**Membrane-enriched proteome of sperm from a rabbit paternal line selected for growth [1-226 of 680]**

Ejaculates were collected from adult males of a rabbit paternal line selected for daily weight gain during fattening. The males were re-derived from embryos vitrified after 18 generations of selection. Ejaculates from ten males were pooled, and the sperm were washed free of seminal plasma and extracted with detergent for label-free SWATH quantification.

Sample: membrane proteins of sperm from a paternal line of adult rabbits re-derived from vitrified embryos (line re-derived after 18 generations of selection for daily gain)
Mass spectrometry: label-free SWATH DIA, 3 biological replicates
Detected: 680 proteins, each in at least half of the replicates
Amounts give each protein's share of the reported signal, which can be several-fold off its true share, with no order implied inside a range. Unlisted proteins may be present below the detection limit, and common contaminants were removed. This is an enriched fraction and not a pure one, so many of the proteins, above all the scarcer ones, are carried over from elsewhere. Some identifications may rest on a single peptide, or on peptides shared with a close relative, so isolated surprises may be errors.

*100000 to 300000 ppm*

| gene name | description |
| --- | --- |
| ANXA5 | Annexin |

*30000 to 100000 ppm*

| symbol | protein |
| --- | --- |
| MYO1D | Myosin ID |

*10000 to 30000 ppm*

| gene name | protein |
| --- | --- |
| ACR | Acrosin |
| ACRBP | Acrosin binding protein |
| ATP5A1 | ATP synthase subunit alpha |
| ATP5B | ATP synthase subunit beta |
| CPE | Uncharacterized protein |
| CPVL | Carboxypeptidase |
| SLC25A31 | Solute carrier family 25 member 31 |
| TGM2 | Transglutaminase 2 |

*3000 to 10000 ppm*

| id | protein name |
| --- | --- |
| AKR1B1 | Aldo-keto reductase family 1 member B1 |
| ALDOA | Fructose-bisphosphate aldolase A |
| ANXA2 | Annexin |
| B2ZDY6 | Chaperonin-containing T-complex polypeptide alpha subunit |
| C1orf56 | Chromosome 1 open reading frame 56 |
| CCT2 | Chaperonin containing TCP1 subunit 2 |
| CCT8 | Chaperonin containing TCP1 subunit 8 |
| CLU | Clusterin |
| CPQ | Carboxypeptidase Q |
| EHD4 | EH domain containing 4 |
| ENO1 | Uncharacterized protein |
| EP52-c1 | Epididymal protein 52 |
| FLNB | Filamin-B |
| G1SEV2 | Protein disulfide-isomerase |
| G1SKG6 | Leucine rich repeat containing 37A |
| GAPDHS | Glyceraldehyde-3-phosphate dehydrogenase |
| GK2 | Glycerol kinase 2 |
| GSTM3 | Glutathione S-transferase |
| HK1 | Hexokinase 1 |
| HSP90AB1 | Heat shock protein HSP 90-beta |
| HSPB1 | Uncharacterized protein |
| IZUMO1 | Izumo sperm-egg fusion 1 |
| lcn | Lipocalin allergen Ory c 4 |
| LOC100341882 | Phospholipid scramblase |
| LOC100358486 | Serpin domain-containing protein |
| LOC103347146 | Lipocalin/cytosolic fatty-acid binding domain-containing protein |
| MDH2 | Malate dehydrogenase |
| ODF2 | Outer dense fiber of sperm tails 2 |
| PAM | Peptidylglycine alpha-amidating monooxygenase |
| ROPN1 | Uncharacterized protein |
| SLC14A1 | Urea transporter |
| SLC2A3 | Solute carrier family 2, facilitated glucose transporter member 3 |
| SPAM1 | Hyaluronidase |
| STOM | Stomatin |
| SYPL1 | Synaptophysin like 1 |
| TPI1 | Triosephosphate isomerase |
| U3KNW9 | Kazal-like domain-containing protein |
| ZG16B | Uncharacterized protein |
| ZPBP | Zona pellucida binding protein |

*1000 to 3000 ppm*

| symbol | protein name |
| --- | --- |
| ACLY | ATP-citrate synthase |
| ACO2 | Aconitate hydratase, mitochondrial |
| ACSBG2 | Acyl-CoA synthetase bubblegum family member 2 |
| AKR1A1 | Aldo-keto reductase family 1 member A1 |
| ALB | Serum albumin |
| ANXA1 | Annexin A1 |
| ANXA11 | Annexin A11 |
| ARPC4 | Actin-related protein 2/3 complex subunit 4 |
| ARSA | Arylsulfatase A |
| ATP5PO | ATP synthase peripheral stalk subunit OSCP, mitochondrial |
| BPI | Bactericidal permeability-increasing protein |
| BPIFA1 | BPI fold containing family A member 1 |
| CALR | Calreticulin |
| CAPN11 | Calpain 11 |
| CCT5 | Chaperonin containing TCP1 subunit 5 |
| CCT6 | T-complex protein 1 subunit zeta |
| CLIC1 | Chloride intracellular channel protein |
| COX4I1 | Cytochrome c oxidase subunit 4 isoform 1, mitochondrial |
| CPM | Uncharacterized protein |
| CS | Citrate synthase |
| CST3 | Cystatin |
| CTSF | Cathepsin F |
| CYB5R2 | NADH-cytochrome b5 reductase |
| DCTN2 | Dynactin subunit 2 |
| DNPEP | Aspartyl aminopeptidase |
| FASN | Fatty acid synthetase |
| FKBP4 | Peptidyl-prolyl cis-trans isomerase FKBP4 |
| G1SLM5 | LRRC37A/B like protein 1 C-terminal domain-containing protein |
| G1TRG9 | Uncharacterized protein |
| G1U0R8 | ABC transporter domain-containing protein |
| GSTP1 | Glutathione S-transferase pi 1 |
| HEXB | Hexosaminidase subunit beta |
| HSD17B10 | Hydroxysteroid 17-beta dehydrogenase 10 |
| HSP90AA1 | Heat shock protein HSP 90-alpha |
| HSP90B1 | Endoplasmin |
| HSPA2 | Heat shock protein family A (Hsp70) member 2 |
| HSPH1 | Heat shock protein family H (Hsp110) member 1 |
| HYOU1 | Hypoxia up-regulated 1 |
| IDH2 | Isocitrate dehydrogenase |
| IDH3A | Isocitrate dehydrogenase |
| LDHAL6B | L-lactate dehydrogenase |
| LDHC | Lactate dehydrogenase C isoform 1 |
| LGALS1 | Galectin |
| LOC100346652 | Tubulin alpha chain |
| LOC100347143 | Cytochrome b-c1 complex subunit 2, mitochondrial |
| LOC100348069 | Calcium-binding tyrosine phosphorylation-regulated protein |
| LOC100349991 | Hsc70-interacting protein |
| LOC100350057 | Jacalin-type lectin domain-containing protein |
| LOC100352055 | Jacalin-type lectin domain-containing protein |
| LOC100358347 | Peptidase M60 domain-containing protein |
| LOC103345049 | Uncharacterized protein |
| M1ZMP8 | Aldehyde oxidase 3 |
| ME1 | Malic enzyme |
| MFGE8 | Uncharacterized protein |
| MME | Neprilysin |
| MROH2B | Maestro heat like repeat family member 2B |
| MYO1C | Myosin IC |
| NDUFA9 | Uncharacterized protein |
| P26203 | 15 kDa protein B |
| P46409 | Glutathione S-transferase Mu 1 |
| PFKP | ATP-dependent 6-phosphofructokinase |
| PGK2 | Phosphoglycerate kinase |
| PPIA | Peptidyl-prolyl cis-trans isomerase A |
| PRDX1 | Peroxiredoxin 1 |
| PRDX6 | Peroxiredoxin 6 |
| PRKAR2A | Protein kinase cAMP-dependent type II regulatory subunit alpha |
| PSMB2 | Proteasome subunit beta type |
| PYGB | Alpha-1,4 glucan phosphorylase |
| SPACA1 | Sperm acrosome associated 1 |
| SPACA3 | Lysozyme C |
| TGM1 | Protein-glutamine gamma-glutamyltransferase K |
| TMEM132B | Transmembrane protein 132B |
| U3KPB9 | Uncharacterized protein |
| UMOD | Uromodulin |
| UQCRC1 | Ubiquinol-cytochrome c reductase core protein 1 |
| USP5 | Ubiquitinyl hydrolase 1 |
| YWHAQ | 14-3-3 protein theta |

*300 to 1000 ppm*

| gene name | protein name |
| --- | --- |
| AARS | Alanyl-tRNA synthetase |
| ACAT1 | Acetyl-CoA acetyltransferase 1 |
| ACE | Angiotensin-converting enzyme |
| ACOT7 | Acyl-CoA thioesterase 7 |
| AHSA1 | Uncharacterized protein |
| AKAP3 | A-kinase anchoring protein 3 |
| ATP11A | Phospholipid-transporting ATPase |
| ATP1A1 | Sodium/potassium-transporting ATPase subunit alpha |
| ATP1B3 | Sodium/potassium-transporting ATPase subunit beta |
| ATP5H | ATP synthase subunit d, mitochondrial |
| ATP5S | ATP synthase, H+ transporting, mitochondrial Fo complex subunit s (factor B) |
| B6V9S8 | Chaperonin-containing T-complex polypeptide eta subunit |
| BSG | Basigin |
| C17H15orf48 | Normal mucosa of esophagus-specific gene 1 protein |
| CAP1 | Adenylyl cyclase-associated protein |
| CAPZA2 | F-actin-capping protein subunit alpha-2 |
| CLGN | Calmegin |
| CLIC2 | Chloride intracellular channel protein |
| CMTM2 | CKLF like MARVEL transmembrane domain containing 2 |
| CNDP2 | Carnosine dipeptidase 2 |
| COASY | Coenzyme A synthase |
| COPA | Coatomer subunit alpha |
| COPB1 | Coatomer subunit beta |
| CPD | Carboxypeptidase D |
| CPNE3 | Copine 3 |
| CYLC2 | Cylicin 2 |
| DIABLO | Diablo IAP-binding mitochondrial protein |
| DLAT | Acetyltransferase component of pyruvate dehydrogenase complex |
| DLD | Dihydrolipoyl dehydrogenase |
| DLST | Dihydrolipoamide S-succinyltransferase |
| DNAH8 | Dynein axonemal heavy chain 8 |
| DNAJA4 | DnaJ heat shock protein family (Hsp40) member A4 |
| ECI1 | Enoyl-CoA delta isomerase 1 |
| EEF1D | Elongation factor 1-delta |
| EEF1G | Elongation factor 1-gamma |
| ENTPD3 | Ectonucleoside triphosphate diphosphohydrolase 3 |
| FAM129B | Family with sequence similarity 129 member B |
| FUCA1 | Alpha-L-fucosidase 1 |
| G1TPZ5 | Zona pellucida sperm-binding protein 3 receptor |
| GLB1L | Galactosidase beta 1 like |
| GLNE1 | Globin E1 |
| GOT1 | Aspartate aminotransferase |
| GOT2 | Aspartate aminotransferase, mitochondrial |
| GPI | Glucose-6-phosphate isomerase |
| HBA1 | Alpha-globin 1 |
| HSPA9 | Heat shock protein family A (Hsp70) member 9 |
| IMMT | MICOS complex subunit MIC60 |
| IQGAP1 | IQ motif containing GTPase activating protein 1 |
| KIF13B | Kinesin family member 13B |
| KRT19 | Keratin 19 |
| KRT8 | Keratin 8 |
| LCN2 | Uncharacterized protein |
| LDHA | L-lactate dehydrogenase |
| LIPE | Lipase E, hormone sensitive type |
| LOC100339377 | Jacalin-type lectin domain-containing protein |
| LOC100341366 | Phospholipid scramblase |
| LOC100356535 | 5'-nucleotidase, cytosolic IB |
| LOC100357917 | Glutathione S-transferase |
| LOC100358746 | Serpin domain-containing protein |
| LOC100359291 | Peptidase S1 domain-containing protein |
| LOC100359303 | Tropomodulin 2 |
| LTF | Lactotransferrin |
| MAL2 | Mal, T-cell differentiation protein 2 (gene/pseudogene) |
| MPI | Mannose-6-phosphate isomerase |
| MROH1 | Maestro heat like repeat family member 1 |
| MYH9 | Myosin heavy chain 9 |
| MYO6 | Myosin VI |
| NCDN | Neurochondrin |
| NDUFS1 | NADH:ubiquinone oxidoreductase core subunit S1 |
| NME8 | NME/NM23 family member 8 |
| ODF3 | Outer dense fiber of sperm tails 3 |
| PARK7 | Parkinsonism associated deglycase |
| PDHB | Uncharacterized protein |
| PDIA6 | Protein disulfide isomerase family A member 6 |
| PDLIM5 | PDZ and LIM domain 5 |
| PEBP1 | Phosphatidylethanolamine-binding protein 1 |
| PFKFB1 | 6-phosphofructo-2-kinase/fructose-2,6-biphosphatase 1 |
| PIGR | Polymeric immunoglobulin receptor |
| PPID | Peptidylprolyl isomerase D |
| PPP1CC | Serine/threonine-protein phosphatase |
| PREP | Prolyl endopeptidase |
| PROM2 | Prominin 2 |
| PSMD3 | Proteasome 26S subunit, non-ATPase 3 |
| Q8WMS2 | Lipophilin AL2 |
| RAB2B | RAB2B, member RAS oncogene family |
| RPN1 | Dolichyl-diphosphooligosaccharide--protein glycosyltransferase subunit 1 |
| RPN2 | Ribophorin II |
| RSPH9 | Radial spoke head 9 homolog |
| S100A8 | Protein S100 |
| S100A9 | Protein S100 |
| SEMA3C | Semaphorin 3C |
| STAT1 | Signal transducer and activator of transcription |
| STIP1 | Stress induced phosphoprotein 1 |
| TEKT2 | Tektin 2 |
| TEKT3 | Tektin 3 |
| TEKT5 | Tektin 5 |
| TPP2 | Tripeptidyl peptidase 2 |
| TTC25 | Tetratricopeptide repeat domain 25 |
| UBA1 | Ubiquitin-like modifier-activating enzyme 1 |
| WDR1 | WD repeat domain 1 |

Acrosomal enzymes (acrosin, acrosin-binding protein, hyaluronidase SPAM1) and gamete-fusion and zona-binding proteins (IZUMO1, ZPBP) appear alongside glycolytic enzymes (the sperm-specific GAPDHS, and hexokinase 1) and the sperm ADP/ATP carrier SLC25A31. Secreted proteins such as clusterin, lipocalins and epididymal protein 52 are also prominent. These are acquired from epididymal and seminal fluid and coat the sperm surface, so they are part of the ejaculated sperm rather than made by it. The three replicates are pools of the same ten males collected in different weeks, not separate animals.